Microtubule-associated protein (MAP4), Macaca mulatta

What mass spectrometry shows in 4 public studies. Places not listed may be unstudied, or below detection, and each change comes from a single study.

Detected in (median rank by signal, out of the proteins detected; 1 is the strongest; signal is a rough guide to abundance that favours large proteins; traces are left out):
  skin of back  rank 390 of 5300 (1 study)
  cecum  rank 520 of 6500 (1 study)
  fallopian tube  rank 590 of 6400 (1 study)
  heart  rank 560 of 3300 (1 study)
  hypothalamus  rank 780 of 6100 (1 study)
  duodenum  rank 950 of 5900 (1 study)
  hippocampus  rank 960 of 5800 (1 study)
  kidney  rank 1000 of 5900 (1 study)
  superior temporal gyrus  rank 1100 of 6000 (1 study)
  primary visual cortex  rank 480 of 1200 (1 study)
  frontal pole  rank 1100 of 6000 (1 study)
  supramarginal gyrus  rank 1100 of 6200 (1 study)
  skeletal muscle  rank 640 of 2000 (1 study)
  dorsolateral prefrontal cortex  rank 580 of 1100 (1 study)
  entorhinal cortex  rank 640 of 1300 (1 study)
  facial skin  rank 1800 of 3400 (1 study)
  carotid artery  rank 3000 of 4500 (1 study)

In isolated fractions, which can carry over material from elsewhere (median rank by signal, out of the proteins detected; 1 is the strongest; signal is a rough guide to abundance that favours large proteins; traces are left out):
  prefrontal cortex, heat-stable fraction  rank 20 of 1200 (1 study)

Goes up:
  gestation day 110 vs day 85, in albumin-depleted amniotic fluid from pregnant rhesus macaques: 1.4-fold (n=7)